## 3-Hydroxystearic acid

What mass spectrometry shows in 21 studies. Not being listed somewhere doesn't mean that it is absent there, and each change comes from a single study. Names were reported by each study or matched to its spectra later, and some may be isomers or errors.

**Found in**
blood plasma (Homo sapiens) | 6 studies
blood plasma (Mus musculus) | 3 studies
blood serum (Mus musculus) | 3 studies
blood serum (Homo sapiens) | 2 studies
colon contents (Mus musculus) | 2 studies
cecal contents (Mus musculus) | 2 studies
MDCK cells (Canis lupus familiaris) | 1 study
feces (Homo sapiens) | 1 study
blood plasma (Mus musculus with Plasmodium chabaudi) | 1 study
heart (Mus musculus) | 1 study
colon mucosa (Mus musculus) | 1 study
stomach contents (Mus musculus) | 1 study
proximal small intestine contents (Mus musculus) | 1 study
mid small intestine contents (Mus musculus) | 1 study
distal small intestine contents (Mus musculus) | 1 study
rumen fluid (Ovis aries) | 1 study
blood plasma (Rattus norvegicus) | 1 study
feces (microbial community with Homo sapiens) | 1 study

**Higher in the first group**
immediately after race walking vs before exercise [serum of male student race walkers]: 1.9-fold (n=19)

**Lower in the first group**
Plasmodium chabaudi infection vs uninfected [plasma of female NZO/HILtJ mice]: 2.6-fold (n=10)